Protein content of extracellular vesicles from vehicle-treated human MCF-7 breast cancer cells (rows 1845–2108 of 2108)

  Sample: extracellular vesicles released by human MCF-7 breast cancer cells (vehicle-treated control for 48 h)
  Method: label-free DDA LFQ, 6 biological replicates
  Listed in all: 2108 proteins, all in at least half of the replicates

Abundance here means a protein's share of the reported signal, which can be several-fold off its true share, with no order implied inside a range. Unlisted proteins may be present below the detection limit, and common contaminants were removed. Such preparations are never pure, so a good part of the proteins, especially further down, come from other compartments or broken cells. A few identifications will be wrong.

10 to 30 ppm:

| gene | protein name | annotated in |
| --- | --- | --- |
| AKR1A1 | Aldo-keto reductase family 1 member A1 | cytoplasm and cytosol |
| ARHGEF1 | Rho guanine nucleotide exchange factor 1 | cytoplasm and membrane |
| ATOX1 | Copper transport protein ATOX1 |  |
| C8orf82 | UPF0598 protein C8orf82 |  |
| CARS1 | Cysteine--tRNA ligase, cytoplasmic | cytoplasm |
| CIAO1 | Probable cytosolic iron-sulfur protein assembly protein CIAO1 | cytoplasm |
| COG5 | Conserved oligomeric Golgi complex subunit 5 | cytoplasm and cytosol |
| COL11A1 | Collagen alpha-1(XI) chain | secreted and extracellular space |
| CSRP1 | Cysteine and glycine-rich protein 1 | nucleus |
| DNAAF5 | Dynein axonemal assembly factor 5 | cytoplasm and dynein axonemal particle |
| FSCN1 | Fascin | cytoplasm and cytosol |
| GALC | Galactocerebrosidase | lysosome |
| GTF3C5 | General transcription factor 3C polypeptide 5 | nucleus |
| HINT3 | Adenosine 5'-monophosphoramidase HINT3 | cytoplasm and nucleus |
| HMGCL | Hydroxymethylglutaryl-CoA lyase, mitochondrial | mitochondrion and peroxisome |
| HTATIP2 | Protein HTATIP2 | cytoplasm |
| HTRA1 | Serine protease HTRA1 | cell membrane and secreted |
| IFIT2 | Interferon-induced protein with tetratricopeptide repeats 2 | cytoplasm and endoplasmic reticulum |
| INPP5A | Inositol polyphosphate-5-phosphatase A | cell membrane and cell projection |
| KIAA0319L | Dyslexia-associated protein KIAA0319-like protein | cytoplasmic granule membrane and Golgi |
| LUC7L3 | Luc7-like protein 3 | nucleus |
| MT1X/MT2A/MT1G | Metallothionein-1X |  |
| NBEA | Neurobeachin | cytoplasm and membrane |
| OXCT1 | Succinyl-CoA:3-ketoacid coenzyme A transferase 1, mitochondrial | mitochondrion |
| SCRN1 | Secernin-1 | cytoplasm |
| SFXN2 | Sideroflexin-2 | mitochondrion |
| SH3GL1 | Endophilin-A2 | cytoplasm and early endosome membrane |
| TES | Testin | cytoplasm and cell junction |
| TIMM44 | Mitochondrial import inner membrane translocase subunit TIM44 | mitochondrion |
| TMPO | Lamina-associated polypeptide 2, isoform alpha | nucleus and chromosome |
| TOR1A | Torsin-1A | endoplasmic reticulum and nucleus |
| TRIM47 | E3 ubiquitin-protein ligase TRIM47 | cytoplasm and nucleus |
| UBA6 | Ubiquitin-like modifier-activating enzyme 6 |  |
| USP15 | Ubiquitin carboxyl-terminal hydrolase 15 | cytoplasm and nucleus |
| UTP20 | Small subunit processome component 20 homolog | nucleus and nucleolus |
| UTP4 | U3 small nucleolar RNA-associated protein 4 homolog | nucleus and nucleolus |
| VGF | Neurosecretory protein VGF | secreted and cytoplasmic vesicle |
| ZNRD2 | Protein ZNRD2 | cytoplasm |

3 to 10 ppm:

| symbol | protein | annotated in |
| --- | --- | --- |
| ABCB6 | ATP-binding cassette sub-family B member 6 | cell membrane and mitochondrion |
| ABCF2 | ATP-binding cassette sub-family F member 2 |  |
| ABHD12 | Lysophosphatidylserine lipase ABHD12 | endoplasmic reticulum |
| ABRAXAS2 | BRISC complex subunit Abraxas 2 | cytoplasm and nucleus |
| ACAP2 | Arf-GAP with coiled-coil, ANK repeat and PH domain-containing protein 2 | cell membrane and endosome membrane |
| ACTR1B | Beta-centractin | cytoplasm and cytoskeleton |
| AKT1 | RAC-alpha serine/threonine-protein kinase | cytoplasm and nucleus |
| ANKRD50 | Ankyrin repeat domain-containing protein 50 | endosome |
| ARFGEF2/ARFGEF1 | Brefeldin A-inhibited guanine nucleotide-exchange protein 2 | cytoplasm and membrane |
| ARHGAP17/ARHGAP44 | Rho GTPase-activating protein 17 | membrane and cytoplasm |
| ASL | Argininosuccinate lyase |  |
| ATP8B1 | Phospholipid-transporting ATPase IC | cell membrane and apical cell membrane |
| ATP9A | Probable phospholipid-transporting ATPase IIA | early endosome membrane and recycling endosome membrane |
| ATXN2L | Ataxin-2-like protein | membrane and cytoplasm |
| BAG5 | BAG family molecular chaperone regulator 5 |  |
| BDH1 | D-beta-hydroxybutyrate dehydrogenase, mitochondrial | mitochondrion |
| BIRC6 | Dual E2 ubiquitin-conjugating enzyme/E3 ubiquitin-protein ligase BIRC6 | Golgi and endosome |
| BRIX1 | Ribosome biogenesis protein BRX1 homolog | nucleus and nucleolus |
| CANT1 | Soluble calcium-activated nucleotidase 1 | endoplasmic reticulum and Golgi |
| CDK5 | Cyclin-dependent kinase 5 | cytoplasm and nucleus |
| CEBPZ | CCAAT/enhancer-binding protein zeta | nucleus |
| CMTR1 | Cap-specific mRNA (nucleoside-2'-O-)-methyltransferase 1 | nucleus |
| CNPY2 | Protein canopy homolog 2 | endoplasmic reticulum |
| COG3 | Conserved oligomeric Golgi complex subunit 3 | Golgi |
| COL21A1 | Collagen alpha-1(XXI) chain | secreted and extracellular space |
| CPSF1 | Cleavage and polyadenylation specificity factor subunit 1 | nucleus and nucleoplasm |
| CPT2 | Carnitine O-palmitoyltransferase 2, mitochondrial | mitochondrion |
| CSTF1 | Cleavage stimulation factor subunit 1 | nucleus |
| CT83 | Kita-kyushu lung cancer antigen 1 | cell membrane |
| CUL1 | Cullin-1 |  |
| CYB5R3 | NADH-cytochrome b5 reductase 3 | endoplasmic reticulum and mitochondrion |
| DAP3 | Small ribosomal subunit protein mS29 | mitochondrion |
| DDX41 | Probable ATP-dependent RNA helicase DDX41 | nucleus and cytoplasm |
| DHTKD1 | 2-oxoadipate dehydrogenase complex component E1 | mitochondrion |
| DNAJC2 | DnaJ homolog subfamily C member 2 | nucleus and cytoplasm |
| DYNC1LI2 | Cytoplasmic dynein 1 light intermediate chain 2 | cytoplasm and cytoskeleton |
| EFHD1 | EF-hand domain-containing protein D1 | mitochondrion |
| EIF4B | Eukaryotic translation initiation factor 4B |  |
| ENTPD1 | Ectonucleoside triphosphate diphosphohydrolase 1 | membrane and caveola |
| ERLIN1 | Erlin-1 | endoplasmic reticulum |
| EXOC6 | Exocyst complex component 6 | cytoplasm and perinuclear region |
| FAM91A1 | Protein FAM91A1 | Golgi and cytoplasmic vesicle |
| FARP1 | FERM, ARHGEF and pleckstrin domain-containing protein 1 | cell membrane and synapse |
| FARP2 | FERM, ARHGEF and pleckstrin domain-containing protein 2 |  |
| FMR1 | Fragile X messenger ribonucleoprotein 1 | cytoplasm and cytoplasmic ribonucleoprotein granule |
| GALE | UDP-glucose 4-epimerase |  |
| GALNT2 | Polypeptide N-acetylgalactosaminyltransferase 2 | Golgi and secreted |
| GALNT6 | Polypeptide N-acetylgalactosaminyltransferase 6 | Golgi |
| GGH | Gamma-glutamyl hydrolase | secreted and extracellular space |
| GHITM | Growth hormone-inducible transmembrane protein | mitochondrion |
| GNAO1 | Guanine nucleotide-binding protein G(o) subunit alpha | cell membrane and membrane |
| GNL1 | Guanine nucleotide-binding protein-like 1 |  |
| GOLGA2 | Golgin subfamily A member 2 | Golgi and endoplasmic reticulum |
| GOLGA4 | Golgin subfamily A member 4 | cytoplasm and Golgi |
| GPRC5C | G-protein coupled receptor family C group 5 member C | cell membrane and cytoplasmic vesicle membrane |
| GTF3C3 | General transcription factor 3C polypeptide 3 | nucleus |
| HAGH | Hydroxyacylglutathione hydrolase, mitochondrial | mitochondrion and cytoplasm |
| HEATR1 | HEAT repeat-containing protein 1 | nucleus and nucleolus |
| HELZ2 | 3'-5' exoribonuclease HELZ2 | cytoplasm |
| HGD | Homogentisate 1,2-dioxygenase |  |
| HID1 | Protein HID1 | cytoplasm and Golgi |
| HMCN2 | Hemicentin-2 | secreted and extracellular space |
| HNRNPA0 | Heterogeneous nuclear ribonucleoprotein A0 | nucleus |
| IFI30 | Gamma-interferon-inducible lysosomal thiol reductase | secreted and lysosome |
| IMP3 | U3 small nucleolar ribonucleoprotein protein IMP3 | nucleus and nucleolus |
| IQGAP3 | Ras GTPase-activating-like protein IQGAP3 |  |
| ITGA6 | Integrin alpha-6 | cell membrane |
| KNTC1 | Kinetochore-associated protein 1 | cytoplasm and nucleus |
| LANCL2 | LanC-like protein 2 | nucleus and cytoplasm |
| LGMN | Legumain | lysosome |
| LRRC1 | Leucine-rich repeat-containing protein 1 | cytoplasm and membrane |
| LTA4H | Leukotriene A-4 hydrolase | cytoplasm |
| MANBA | Beta-mannosidase | lysosome |
| MECP2 | Methyl-CpG-binding protein 2 | nucleus |
| MIPEP | Mitochondrial intermediate peptidase | mitochondrion |
| MMAB | Corrinoid adenosyltransferase MMAB | mitochondrion |
| MMUT | Methylmalonyl-CoA mutase, mitochondrial | mitochondrion and cytoplasm |
| MRC2 | C-type mannose receptor 2 | membrane |
| MRPL1 | Large ribosomal subunit protein uL1m | mitochondrion |
| MRPL11 | Large ribosomal subunit protein uL11m | mitochondrion |
| MRPL19 | Large ribosomal subunit protein bL19m | mitochondrion |
| MRPL44 | Large ribosomal subunit protein mL44 | mitochondrion |
| MRPS22 | Small ribosomal subunit protein mS22 | mitochondrion |
| MRPS23 | Small ribosomal subunit protein mS23 | mitochondrion |
| MRPS28 | Small ribosomal subunit protein bS1m | mitochondrion |
| MTHFD1L | Monofunctional C1-tetrahydrofolate synthase, mitochondrial | mitochondrion |
| MTOR | Serine/threonine-protein kinase mTOR | lysosome and endoplasmic reticulum |
| NADK2 | NAD kinase 2, mitochondrial | mitochondrion |
| NAPG | Gamma-soluble NSF attachment protein | membrane and Golgi |
| NCBP2 | Nuclear cap-binding protein subunit 2 | nucleus and cytoplasm |
| NDUFS7 | NADH dehydrogenase [ubiquinone] iron-sulfur protein 7, mitochondrial | mitochondrion |
| NDUFV1 | NADH dehydrogenase [ubiquinone] flavoprotein 1, mitochondrial | mitochondrion |
| NDUFV2 | NADH dehydrogenase [ubiquinone] flavoprotein 2, mitochondrial | mitochondrion |
| NHP2 | H/ACA ribonucleoprotein complex subunit 2 | nucleus and nucleolus |
| NHSL3 | NHS-like protein 3 |  |
| NIPSNAP3A | Protein NipSnap homolog 3A | cytoplasm and cytosol |
| NOL11 | Nucleolar protein 11 | nucleus and nucleolus |
| NRBP1 | Nuclear receptor-binding protein | cytoplasm and cell cortex |
| NUDT1 | Oxidized purine nucleoside triphosphate hydrolase | cytoplasm and cytosol |
| OSBPL9 | Oxysterol-binding protein-related protein 9 | late endosome membrane and Golgi |
| PAF1 | RNA polymerase II-associated factor 1 homolog | nucleus |
| PALS2 | Protein PALS2 | membrane |
| PAPOLA/PAPOLB/PAPOLG | Poly(A) polymerase alpha | cytoplasm and nucleus |
| PCYOX1L | Prenylcysteine oxidase 1-like | secreted |
| PDIA5 | Protein disulfide-isomerase A5 | endoplasmic reticulum |
| PES1 | Pescadillo homolog | nucleus and nucleolus |
| PFDN4 | Prefoldin subunit 4 | nucleus and cytoplasm |
| PFDN5 | Prefoldin subunit 5 | nucleus and cytoplasm |
| PKP4 | Plakophilin-4 | cell junction and desmosome |
| PLBD2 | Putative phospholipase B-like 2 | lysosome |
| PLOD2 | Procollagen-lysine,2-oxoglutarate 5-dioxygenase 2 | rough endoplasmic reticulum membrane |
| PLS3 | Plastin-3 | cytoplasm |
| PNP | Purine nucleoside phosphorylase | cytoplasm |
| POLDIP2 | Polymerase delta-interacting protein 2 | mitochondrion and nucleus |
| POLR1A | DNA-directed RNA polymerase I subunit RPA1 | nucleus and nucleolus |
| POLR2C | DNA-directed RNA polymerase II subunit RPB3 | nucleus |
| POLR3D | DNA-directed RNA polymerase III subunit RPC4 | nucleus |
| PPP4R3A | Serine/threonine-protein phosphatase 4 regulatory subunit 3A | cytoplasm and cytoskeleton |
| PRKAR1A/PRKAR1B | cAMP-dependent protein kinase type I-alpha regulatory subunit | cell membrane |
| PSEN1 | Presenilin-1 | endoplasmic reticulum and Golgi |
| PSMD4 | 26S proteasome non-ATPase regulatory subunit 4 |  |
| PTCD3 | Small ribosomal subunit protein mS39 | mitochondrion |
| PTGES2 | Prostaglandin E synthase 2 | Golgi and cytoplasm |
| PTPRJ | Receptor-type tyrosine-protein phosphatase eta | cell membrane and cell projection |
| PTTG1IP | Pituitary tumor-transforming gene 1 protein-interacting protein | membrane and cytoplasm |
| RAB12 | Ras-related protein Rab-12 | recycling endosome membrane and lysosome |
| RAB32/RAB29/RAB38 | Ras-related protein Rab-32 | mitochondrion and cytoplasmic vesicle |
| RBM28 | RNA-binding protein 28 | nucleus and nucleolus |
| RCOR1 | REST corepressor 1 | nucleus |
| RFTN1 | Raftlin | cell membrane and cytoplasm |
| RHBDF2 | Inactive rhomboid protein 2 | endoplasmic reticulum and cell membrane |
| RHEB | GTP-binding protein Rheb | endomembrane system and lysosome |
| RHOF | Rho-related GTP-binding protein RhoF | cell membrane and cytoplasm |
| RMND1 | Required for meiotic nuclear division protein 1 homolog | mitochondrion |
| RNASET2 | Ribonuclease T2 | secreted and lysosome |
| RNF20 | E3 ubiquitin-protein ligase BRE1A | nucleus |
| RPL7L1 | Ribosomal protein uL30-like |  |
| RRP9 | U3 small nucleolar RNA-interacting protein 2 | nucleus and nucleolus |
| RTF1 | RNA polymerase-associated protein RTF1 homolog | nucleus and nucleoplasm |
| RTN3 | Reticulon-3 | endoplasmic reticulum and Golgi |
| S100A13 | Protein S100-A13 | cytoplasm and secreted |
| SCUBE2 | Signal peptide, CUB and EGF-like domain-containing protein 2 | secreted and cell surface |
| SEPTIN10 | Septin-10 | cytoplasm and cytoskeleton |
| SEPTIN5 | Septin-5 | cytoplasm and cytoskeleton |
| SERPINB6 | Serpin B6 | cytoplasm |
| SETD3 | Actin-histidine N-methyltransferase | cytoplasm and nucleus |
| SF1 | Splicing factor 1 | nucleus |
| SGSH | N-sulphoglucosamine sulphohydrolase | lysosome |
| SLC25A22 | Mitochondrial glutamate carrier 1 | mitochondrion |
| SLC25A6 | ADP/ATP translocase 3 | mitochondrion and membrane |
| SMC2 | Structural maintenance of chromosomes protein 2 | nucleus and cytoplasm |
| SMC4 | Structural maintenance of chromosomes protein 4 | nucleus and cytoplasm |
| SPAG9 | C-Jun-amino-terminal kinase-interacting protein 4 | cytoplasm and perinuclear region |
| SQLE | Squalene monooxygenase | microsome membrane and endoplasmic reticulum |
| STRN3/STRN4 | Striatin-3 | cytoplasm and membrane |
| SUN1 | SUN domain-containing protein 1 | nucleus |
| SUPT5H | Transcription elongation factor SPT5 | nucleus |
| SURF4 | Surfeit locus protein 4 | endoplasmic reticulum and Golgi |
| SYVN1 | E3 ubiquitin-protein ligase synoviolin | endoplasmic reticulum |
| TAGLN | Transgelin | cytoplasm |
| TBL2 | Transducin beta-like protein 2 |  |
| TBL3 | Transducin beta-like protein 3 | nucleus and nucleolus |
| TCEA1/TCEA2 | Transcription elongation factor A protein 1 | nucleus |
| THNSL1 | Threonine synthase-like 1 |  |
| THOC3 | THO complex subunit 3 | nucleus |
| TMEM59 | Transmembrane protein 59 | late endosome membrane and lysosome |
| TMOD3 | Tropomodulin-3 | cytoplasm and cytoskeleton |
| TRIM33 | E3 ubiquitin-protein ligase TRIM33 | nucleus |
| TRMT1 | tRNA (guanine(26)-N(2))-dimethyltransferase | mitochondrion and nucleus |
| TRRAP | Transformation/transcription domain-associated protein | nucleus |
| TUBA1C | Tubulin alpha-1C chain | cytoplasm and cytoskeleton |
| TXNDC12 | Thioredoxin domain-containing protein 12 | endoplasmic reticulum |
| UAP1 | UDP-N-acetylhexosamine pyrophosphorylase | cytoplasm and cytosol |
| UFM1 | Ubiquitin-fold modifier 1 | nucleus and cytoplasm |
| UNC13D | Protein unc-13 homolog D | cytoplasm and membrane |
| VAMP7 | Vesicle-associated membrane protein 7 | cytoplasmic vesicle and secretory vesicle membrane |
| VIPAS39 | Spermatogenesis-defective protein 39 homolog | cytoplasm and cytoplasmic vesicle |
| VPS18 | Vacuolar protein sorting-associated protein 18 homolog | late endosome membrane and lysosome |
| VPS26B | Vacuolar protein sorting-associated protein 26B | cytoplasm and membrane |
| VPS51 | Vacuolar protein sorting-associated protein 51 homolog | Golgi and recycling endosome |
| WBP2 | WW domain-binding protein 2 | cytoplasm and nucleus |
| WDR82 | WD repeat-containing protein 82 | nucleus and chromosome |
| XPOT | Exportin-T | nucleus and cytoplasm |
| ZFR | Zinc finger RNA-binding protein | nucleus and cytoplasm |
| ZZEF1 | Zinc finger ZZ-type and EF-hand domain-containing protein 1 |  |

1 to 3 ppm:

| symbol | description | annotated in |
| --- | --- | --- |
| ABI2 | Abl interactor 2 | cytoplasm and nucleus |
| ACOX1 | Peroxisomal acyl-coenzyme A oxidase 1 | peroxisome |
| ANP32E | Acidic leucine-rich nuclear phosphoprotein 32 family member E | cytoplasm and nucleus |
| BGN | Biglycan | secreted and extracellular space |
| CCDC22 | Coiled-coil domain-containing protein 22 | endosome and cytoplasm |
| COG1 | Conserved oligomeric Golgi complex subunit 1 | Golgi |
| COG2 | Conserved oligomeric Golgi complex subunit 2 | Golgi |
| CRNKL1 | Crooked neck-like protein 1 | nucleus |
| DHFR/DHFR2 | Dihydrofolate reductase | mitochondrion and cytoplasm |
| DSG2 | Desmoglein-2 | cell membrane and cell junction |
| FAAH | Fatty-acid amide hydrolase 1 | endomembrane system and cytoplasm |
| FAHD1 | Oxaloacetate tautomerase FAHD1, mitochondrial | mitochondrion and cytoplasm |
| FAM83H | Protein FAM83H | cytoplasm and cytoskeleton |
| IFIT5 | Interferon-induced protein with tetratricopeptide repeats 5 | cell projection and ruffle membrane |
| MBLAC2 | Acyl-coenzyme A thioesterase MBLAC2 | endoplasmic reticulum and cell membrane |
| MRPL40 | Large ribosomal subunit protein mL40 | mitochondrion |
| NENF | Neudesin | secreted and extracellular space |
| NOL3 | Nucleolar protein 3 | nucleus and nucleolus |
| PDPR | Pyruvate dehydrogenase phosphatase regulatory subunit, mitochondrial | mitochondrion |
| PIP4P1 | Type 1 phosphatidylinositol 4,5-bisphosphate 4-phosphatase | late endosome membrane and lysosome |
| PTPN6 | Tyrosine-protein phosphatase non-receptor type 6 | cytoplasm and nucleus |
| RAB4A | Ras-related protein Rab-4A | membrane and cytoplasm |
| RAB9A | Ras-related protein Rab-9A | cell membrane and endoplasmic reticulum |
| RANBP2 | E3 SUMO-protein ligase RanBP2 | nucleus and nuclear pore complex |
| RMDN3 | Regulator of microtubule dynamics protein 3 | mitochondrion and cytoplasm |
| SORT1 | Sortilin | Golgi and endosome membrane |
| TMEM106B | Transmembrane protein 106B | late endosome membrane and lysosome |
| TPM2 | Beta tropomyosin isoform |  |
| USP10 | Ubiquitin carboxyl-terminal hydrolase 10 | cytoplasm and nucleus |
| WDR26 | WD repeat-containing protein 26 | cytoplasm and nucleus |
| WDR48 | WD repeat-containing protein 48 | nucleus and cytoplasm |
| WDR75 | WD repeat-containing protein 75 | nucleus and nucleolus |
| YME1L1 | ATP-dependent zinc metalloprotease YME1L1 | mitochondrion |

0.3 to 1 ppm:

| gene | protein | annotated in |
| --- | --- | --- |
| CNNM3 | Metal transporter CNNM3 | cell membrane |
| EXOSC10 | Exosome complex component 10 | cytoplasm and nucleus |
| PRMT3 | Protein arginine N-methyltransferase 3 | cytoplasm and cytosol |
| PUM3 | Pumilio homolog 3 | nucleus and nucleolus |
| RP2 | Protein XRP2 | cell membrane and cell projection |
| SLC12A9 | Solute carrier family 12 member 9 | cell membrane and lysosome |
| WASH3P/WASH2P/WASH6P/… | Putative WAS protein family homolog 3 | early endosome and early endosome membrane |
| XYLT2 | Xylosyltransferase 2 | Golgi and secreted |